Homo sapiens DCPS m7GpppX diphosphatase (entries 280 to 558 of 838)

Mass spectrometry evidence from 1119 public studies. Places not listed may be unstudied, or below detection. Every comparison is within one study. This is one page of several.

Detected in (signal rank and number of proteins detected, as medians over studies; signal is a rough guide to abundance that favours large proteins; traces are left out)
- LUHMES cells	#1700 of 4700 (2 studies, 1100 to 2200)
- skin	#1500 of 3700 (7 studies, 1300 to 2300)
- bronchoalveolar lavage fluid	#1600 of 4600 (1 study)
- SaOS-2 cells	#1800 of 5400 (2 studies, 1300 to 2200)
- U2OS cells	#1900 of 6400 (15 studies, middle half 1800 to 2600)
- induced neurons	#2100 of 7600 (3 studies, 850 to 3600)
- SK-MEL-239 cells	#1700 of 4700 (1 study)
- COR-L24 cells	#2300 of 8500 (1 study)
- OVCAR-8 cells	#1900 of 6000 (1 study)
- dermal microvascular endothelial cells	#2000 of 6700 (2 studies, 1900 to 2100)
- H4 neuroglioma cells	#1400 of 3500 (1 study)
- acute myeloid leukemia cells	#1600 of 4300 (1 study)
- LS174T cells	#1700 of 4700 (2 studies, 1400 to 2000)
- myoblasts	#1100 of 2000 (1 study)
- H4 cells	#1800 of 5100 (1 study)
- KM12C cells	#2000 of 6800 (1 study)
- SUM159PT cells	#1900 of 5600 (5 studies, 1500 to 2100)
- Calu-3 cells (Homo sapiens with Severe acute respiratory syndrome coronavirus 2)	#2100 of 7400 (4 studies, 2000 to 2400)
- tumor interstitial fluid	#1200 of 2200 (1 study)
- Huh7 xenograft tumor (Homo sapiens with Mus musculus)	#1700 of 4400 (1 study)
- Huh-7 Lunet cells	#1300 of 2700 (1 study)
- pancreatic tumor epithelium	#1400 of 3200 (1 study)
- OMM2.5 cells	#1400 of 3400 (1 study)
- mature scar	#940 of 1400 (1 study)
- hESC-derived organoids	#2100 of 7200 (1 study)
- SCC13 cells	#1700 of 4400 (1 study)
- PANC-1 and stellate cell co-culture	#1100 of 2000 (1 study)
- BT-20 cells	#2000 of 6000 (2 studies, 870 to 3000)
- breast	#2000 of 6600 (2 studies, 1900 to 2100)
- primary hepatocytes	#1800 of 5400 (2 studies, 1800 to 1900)
- tumor pericytes	#1900 of 5600 (1 study)
- HCCLM3 cells	#1900 of 5800 (1 study)
- liver endothelial cells	#2300 of 8400 (1 study)
- trophoblast stem cells	#1800 of 5200 (2 studies, 1500 to 2200)
- HUVEC	#2000 of 6500 (5 studies, 1500 to 3600)
- HPB-ALL cells	#1400 of 3200 (1 study)
- cultured adipocytes	#2000 of 6000 (1 study)
- DLD-1 cells	#1600 of 4200 (8 studies, middle half 1500 to 2000)
- SK-N-SH cells (Homo sapiens with Severe acute respiratory syndrome coronavirus 2)	#1700 of 4600 (1 study)
- pancreatic tumor	#1800 of 5100 (4 studies, 1300 to 1900)
- SK-OV-3 cells	#1700 of 4400 (4 studies, 1600 to 2800)
- MUTZ-3 cells	#1600 of 4200 (1 study)
- lung tumor	#1800 of 4700 (5 studies, 1100 to 2000)
- MEG-01 cells	#2200 of 7300 (2 studies, 1500 to 2900)
- QH cells	#1500 of 3500 (1 study)
- MDA-MB-435 cells	#1200 of 2000 (1 study)
- aortic smooth muscle cells	#1900 of 5300 (1 study)
- hTERT RPE-1 cells	#2200 of 7100 (3 studies, 2100 to 3400)
- MKL-1 cells (Homo sapiens with Merkel cell polyomavirus)	#1600 of 3900 (1 study)
- iPSC-derived neuronal cells	#2200 of 7600 (1 study)
- HepG2 cells	#2100 of 6400 (18 studies, middle half 1700 to 2700)
- midbrain organoids	#1700 of 4400 (2 studies, 1500 to 1900)
- H1792 cells	#1400 of 2900 (1 study)
- HUVEC-CS cells	#2000 of 5900 (1 study)
- lymph node perfusate	#990 of 1500 (1 study)
- jejunal mucosa	#2100 of 6400 (1 study)
- granulosa cells	#1900 of 5200 (2 studies, 1700 to 2000)
- oral squamous cell carcinoma	#1800 of 4600 (1 study)
- urothelial tumor cells	#1600 of 3700 (1 study)
- RPE1 cells	#1600 of 3800 (4 studies, 1100 to 2000)
- placenta	#1300 of 2500 (1 study)
- KM12 cells	#1900 of 5500 (2 studies, 840 to 3000)
- transplanted colon organoids	#1800 of 4700 (1 study)
- embryoid bodies	#2200 of 7200 (1 study)
- honeycomb cyst airway	#1600 of 3500 (1 study)
- UPMD2 cells	#1500 of 3200 (1 study)
- prostate tumor xenograft	#1000 of 1500 (1 study)
- JeKo-1 cells	#2000 of 5500 (1 study)
- HEK293T cells	#1900 of 5500 (41 studies, middle half 1500 to 2500)
- HPNE cells	#1800 of 4900 (1 study)
- meninges	#1500 of 3100 (1 study)
- LS180 cells	#2700 of 11000 (1 study)
- TEX cells	#2200 of 6800 (1 study)
- Panc 10.05 cells	#2000 of 5500 (1 study)
- cardiac endothelial cells	#2400 of 8400 (1 study)
- ERα-CALUX cells	#1800 of 4700 (1 study)
- glioblastoma cells	#2100 of 6400 (5 studies, 1600 to 4800)
- BT-474 cells	#2000 of 5800 (4 studies, 1500 to 2300)
- pluripotent stem cells	#2000 of 5600 (1 study)
- imBMEP-A cells	#1600 of 3500 (1 study)
- synovial membrane	#2200 of 7000 (1 study)
- mesangial cells	#2200 of 6800 (1 study)
- embryonic stem cells	#2300 of 7200 (5 studies, 2000 to 2700)
- A431 cells	#2400 of 7900 (3 studies, 1100 to 4800)
- RC-K8 cells	#2400 of 7800 (1 study)
- HK-2 cells (Homo sapiens with Severe acute respiratory syndrome coronavirus 2)	#1800 of 4300 (1 study)
- JJN-3 cells	#2500 of 8400 (1 study)
- coronary artery endothelial cells	#1900 of 4700 (3 studies, 1700 to 2800)
- HCT116 cells	#2000 of 5300 (33 studies, middle half 1500 to 2300)
- glioma stem cells	#2300 of 7000 (3 studies, 1800 to 4000)
- HaCaT cells	#1700 of 3900 (7 studies, 820 to 2300)
- colorectal tumor	#1700 of 4000 (5 studies, 1300 to 3500)
- naive pluripotent stem cells	#1800 of 4300 (1 study)
- brainstem organoids	#1500 of 3000 (1 study)
- Huh7 cells	#2400 of 7600 (7 studies, 1900 to 3200)
- HPAF-II cells	#1400 of 2700 (3 studies, 1200 to 1500)
- prostate cancer organoids	#2300 of 7100 (1 study)
- NALM-6 cells	#2500 of 8100 (1 study)
- HCT-15 cells	#2100 of 5900 (2 studies, 1600 to 2600)
- pancreatic stroma	#2000 of 5300 (1 study)
- BeWo b30 cells	#1800 of 4000 (1 study)
- liver	#1900 of 4700 (18 studies, middle half 1600 to 2500)
- OCI-Ly1 cells	#2500 of 7900 (1 study)
- HAP1 cells	#2300 of 7100 (11 studies, middle half 2200 to 2900)
- SUIT-2 cells	#1300 of 2300 (2 studies)
- keratinocytes	#1800 of 4100 (6 studies, 880 to 2000)
- pancreatic cancer cells	#2200 of 6300 (3 studies, 870 to 4800)
- pluripotent stem cell-derived neurons	#1800 of 4100 (1 study)
- ovarian clear cell carcinoma cells	#2200 of 6100 (1 study)
- colon submucosa/wall	#1500 of 3000 (1 study)
- trophectoderm-like cells	#2600 of 8600 (1 study)
- SQ20B cells	#1600 of 3200 (1 study)
- NCI-H23 cells	#2100 of 5400 (2 studies, 1400 to 2700)
- cerebral organoids	#2100 of 5700 (8 studies, middle half 1800 to 2400)
- HaCaT cells (Homo sapiens with Human alphaherpesvirus 1)	#2100 of 5800 (1 study)
- PLB-985 cells	#2200 of 5900 (1 study)
- ML-2 cells	#2100 of 5800 (1 study)
- aortic endothelial cells	#2200 of 6100 (2 studies, 2000 to 2400)
- LGG275 astrocytoma cells	#2100 of 5300 (1 study)
- double-positive cells	#2100 of 5800 (1 study)
- N/TERT keratinocytes	#1900 of 4700 (1 study)
- pancreatic ductal adenocarcinoma xenograft (Homo sapiens with Mus musculus)	#1500 of 2800 (1 study)
- EGI-1 cells	#2200 of 5800 (1 study)
- iPSC-derived neural cells	#2600 of 8300 (1 study)
- Burkitt lymphoma tumor	#2000 of 4900 (1 study)
- LM3 cells	#2100 of 5300 (1 study)
- KM12SM cells	#2300 of 6700 (1 study)
- DKFZ-BT66 cells	#2200 of 5700 (1 study)
- cerebellum	#1700 of 3700 (4 studies, 1400 to 2100)
- SNU-387 cells	#2300 of 6300 (2 studies, 1700 to 2800)
- GSC456 glioblastoma stem cells	#2400 of 7000 (1 study)
- BxPC-3 cells	#1700 of 3300 (3 studies, 1600 to 1700)
- colon organoids	#1700 of 3300 (3 studies, 1500 to 1700)
- PEER cells	#1700 of 3400 (1 study)
- 143B cells	#1900 of 4500 (1 study)
- Calu-3 cells	#2500 of 7400 (2 studies, 2100 to 2900)
- BT-549 cells	#2200 of 5900 (4 studies, 2000 to 2600)
- HPDE cells	#1400 of 2500 (1 study)
- neurons	#2200 of 5800 (1 study)
- SEM cells	#2600 of 8100 (1 study)
- stem cell-derived cardiomyocyte aggregates	#1800 of 4000 (1 study)
- jejunal enterocytes	#2300 of 6200 (1 study)
- umbilical vein endothelial cells	#2200 of 5600 (4 studies, 1300 to 3500)
- epidermis of skin equivalent	#1700 of 3700 (1 study)
- 451Lu cells	#1800 of 4000 (1 study)
- Ramos cells	#2200 of 5500 (4 studies, 1300 to 2400)
- choroid plexus organoids	#2300 of 6300 (1 study)
- LX-2 cells	#2500 of 7300 (2 studies, 2200 to 2700)
- cortical organoids	#2000 of 4900 (4 studies, 1500 to 3000)
- A549 cells	#2300 of 6400 (23 studies, middle half 2100 to 2600)
- A-498 cells	#2100 of 5300 (2 studies, 2100 to 2200)
- HBEC3-KT cells	#2000 of 4600 (1 study)
- bone marrow stromal stem cells	#1800 of 3700 (1 study)
- SW1990 cells	#2400 of 7000 (1 study)
- MO3.13 cells	#1600 of 3200 (1 study)
- HFFF-TERT fibroblasts (Homo sapiens with Human betaherpesvirus 5)	#2400 of 7000 (2 studies, 2300 to 2600)
- MCF-7 cells	#2100 of 5200 (24 studies, middle half 1700 to 2500)
- MDA-MB-231 cells	#2000 of 4800 (32 studies, middle half 1600 to 2500)
- K562 cells	#2300 of 6000 (22 studies, middle half 1900 to 2600)
- JHOC-5 cells	#2400 of 6900 (2 studies, 2100 to 2800)
- adrenal gland	#2300 of 6300 (3 studies, 2000 to 4400)
- iPSC-derived midbrain dopaminergic neurons	#2400 of 6800 (2 studies, 2000 to 2900)
- OCI cells	#1500 of 2600 (1 study)
- Ewing sarcoma cells	#2500 of 7300 (1 study)
- QBI-293 cells	#2500 of 7000 (1 study)
- HSB-2 cells	#1700 of 3300 (1 study)
- meibomian gland carcinoma cells	#1800 of 3800 (1 study)
- skin fibroblasts	#1900 of 3900 (6 studies, 1400 to 3900)
- hepatic stellate cells	#2400 of 6400 (1 study)
- GP2d cells	#2300 of 6200 (1 study)
- LN-18 cells	#1400 of 2300 (1 study)
- urothelial tumoroids	#1800 of 3800 (1 study)
- fibroblasts (Homo sapiens with human cytomegalovirus)	#2400 of 6600 (1 study)
- Hs 766T cells	#1500 of 2400 (2 studies, 1400 to 1500)
- sputum	#1500 of 2600 (1 study)
- internal thoracic artery endothelial cells	#1600 of 3000 (1 study)
- SUP-T1 cells	#1700 of 3100 (1 study)
- H1688 cells	#1400 of 2200 (1 study)
- amnion	#1400 of 2100 (1 study)
- K029A cells	#2500 of 6600 (1 study)
- myocardium	#2400 of 6000 (1 study)
- thyroid gland	#2000 of 4100 (2 studies, 1300 to 2600)
- heart	#2000 of 4400 (2 studies, 1700 to 2300)
- foreskin fibroblasts	#2200 of 5100 (2 studies, 2000 to 2400)
- left ventricle myocardium	#1600 of 2800 (1 study)
- HLE-B3 cells	#2100 of 4600 (1 study)
- lung microvascular endothelial cells	#2100 of 4600 (1 study)
- mature monocyte-derived dendritic cells (Homo sapiens with human herpesvirus 2)	#1900 of 3800 (1 study)
- luminal progenitor cells	#2300 of 5800 (1 study)
- kidney	#1800 of 3600 (6 studies, 1500 to 2400)
- NCI-H838 cells	#1700 of 3100 (1 study)
- brain organoids (Homo sapiens with Oropouche virus)	#2200 of 5200 (1 study)
- iPSC-derived cardiac cells	#2500 of 6800 (1 study)
- heart left ventricle	#2500 of 6800 (2 studies, 2200 to 2900)
- MDA-MB-231-LM2 cells	#2300 of 5600 (1 study)
- fibroblastic foci	#1600 of 2700 (1 study)
- H460 cells	#2100 of 4800 (2 studies, 1400 to 2800)
- frontal cortex	#2300 of 5500 (2 studies, 1900 to 2700)
- MKN cells	#1500 of 2200 (1 study)
- cervical squamous cell carcinoma cells	#2500 of 6300 (1 study)
- mature monocyte-derived dendritic cells (Homo sapiens with human herpesvirus 1)	#1900 of 3800 (1 study)
- GAMG cells	#2600 of 7000 (2 studies, 2200 to 3000)
- WM-266-4 cells	#1500 of 2500 (1 study)
- macrophages	#1900 of 3900 (1 study)
- A549-ACE2 cells (Homo sapiens with Severe acute respiratory syndrome coronavirus 2)	#2400 of 5700 (3 studies, 1900 to 2500)
- CHME3 cells	#1900 of 3800 (1 study)
- gingival crevicular fluid (Homo sapiens with microbial community)	#1600 of 2500 (1 study)
- CCRF-CEM cells	#1900 of 3600 (1 study)
- tear fluid	#1800 of 3200 (2 studies, 1600 to 1900)
- JSQ-3 cells	#1800 of 3300 (1 study)
- H9 embryonic stem cells	#2100 of 4600 (1 study)
- SNU-423 cells	#2600 of 6600 (1 study)
- skeletal muscle fibers	#1400 of 2000 (1 study)
- MFM223 and MDA-MB-231 cells	#2600 of 6900 (1 study)
- mitral valve	#1700 of 3000 (1 study)
- BLM cells	#2800 of 7700 (1 study)
- brain	#2200 of 4900 (4 studies, 1500 to 2500)
- pericytes	#2600 of 6500 (1 study)
- hepatocytes	#2100 of 4300 (6 studies, 1300 to 3000)
- MEL202 R625G-DEG cells	#2800 of 7900 (1 study)
- monocyte-derived macrophages	#2400 of 5700 (6 studies, 1800 to 2800)
- PL45 cells	#1600 of 2500 (1 study)
- urothelial cells	#2800 of 7500 (1 study)
- blood outgrowth endothelial cells	#2900 of 8300 (1 study)
- pancreatic β-like cell spheroids	#1500 of 2400 (1 study)
- urothelial cells (Homo sapiens with BK polyomavirus)	#2800 of 7500 (1 study)
- myotubes	#1900 of 3500 (2 studies, 840 to 2900)
- A549 cells (Homo sapiens with Influenza A virus)	#2700 of 7100 (4 studies, 2100 to 3300)
- A549 cells (Homo sapiens with Simian adenovirus Y25 with Severe acute respiratory syndrome coronavirus 2)	#2600 of 6400 (1 study)
- IMR-32 cells	#1800 of 3200 (1 study)
- kidney cortex	#2500 of 6200 (1 study)
- HFFF-TERT fibroblasts (Homo sapiens with human cytomegalovirus)	#2400 of 5800 (1 study)
- ovarian carcinoma	#2100 of 4400 (1 study)
- pericytes (Homo sapiens with Human immunodeficiency virus 1 with Severe acute respiratory syndrome coronavirus 2)	#2600 of 6500 (1 study)
- anus	#1600 of 2600 (1 study)
- T-ALL cells	#2200 of 4800 (2 studies, 1000 to 3400)
- A549-ACE2 cells	#2400 of 5700 (3 studies, 2000 to 2700)
- adrenal medulla	#1600 of 2400 (1 study)
- RPTEC/TERT1 cells	#2000 of 4000 (1 study)
- SK-N-BE(2) cells (Homo sapiens with Human alphaherpesvirus 3)	#2400 of 5600 (1 study)
- KGN cells	#2100 of 4100 (3 studies, 2000 to 3200)
- hepatocyte-like cells	#1900 of 3300 (1 study)
- LNCaP AI cells	#2700 of 6700 (1 study)
- A673 cells	#2500 of 5900 (2 studies, 1700 to 3300)
- endothelial colony forming cells	#3000 of 8300 (1 study)
- A549-ACE2 cells (Homo sapiens with Severe acute respiratory syndrome-related coronavirus)	#2500 of 5700 (1 study)
- 293T cells (Homo sapiens with Severe acute respiratory syndrome coronavirus 2)	#2800 of 7600 (1 study)
- glioblastoma stem cells	#1900 of 3400 (1 study)
- occipital cortex	#2000 of 3800 (1 study)
- skeletal muscle	#1800 of 3000 (3 studies, 630 to 2600)
- diffuse intrinsic pontine glioma cells	#2000 of 3800 (1 study)
- 293T cells	#2400 of 5400 (2 studies, 2000 to 2900)
- pericytes (Homo sapiens with Severe acute respiratory syndrome coronavirus 2)	#2700 of 6500 (1 study)
- ARPE-19 cells	#2700 of 6600 (2 studies, 2100 to 3300)
- RERF-LC-KJ cells	#1900 of 3300 (1 study)
- LPS141 cells	#2700 of 6600 (1 study)
- SGBS preadipocytes	#1700 of 2600 (1 study)
- prostate cancer cells	#3000 of 8400 (2 studies, 1900 to 4200)
- dermal lymphatic endothelial cells	#2300 of 4600 (1 study)
- pancreatic duct-like organoids	#2400 of 5200 (2 studies, 2300 to 2500)
- colon goblet cells	#2700 of 6800 (1 study)
- pleura	#2500 of 5500 (1 study)
- SCaBER cells	#2400 of 5400 (1 study)
- iPSC-derived podocytes	#1900 of 3400 (1 study)
- PC-3 and PC-3M cells	#1700 of 2600 (1 study)
- cholangiocytes	#2900 of 7500 (1 study)
- HEK293 cells	#2700 of 6600 (39 studies, middle half 2100 to 3500)
- BE(2)-C cells	#2900 of 7400 (1 study)
- mature monocyte-derived dendritic cells	#2100 of 3800 (1 study)
- SCC-25 cells	#1900 of 3300 (1 study)
- liver metastasis	#2800 of 7000 (1 study)
- cardiac microtissues	#1800 of 2800 (1 study)
- HMC3 cells	#3000 of 8100 (2 studies, 1700 to 4400)
- OMM2.3 cells	#1900 of 3300 (1 study)
- bronchial epithelial cells	#2500 of 5500 (1 study)
- ECRF24 cells	#1900 of 3300 (1 study)
- HFF-1 cells	#2500 of 5400 (3 studies, 2400 to 2700)
- Hep3B2.1-7 cells	#2700 of 6600 (1 study)
- A431/CCKBR cells	#2000 of 3500 (1 study)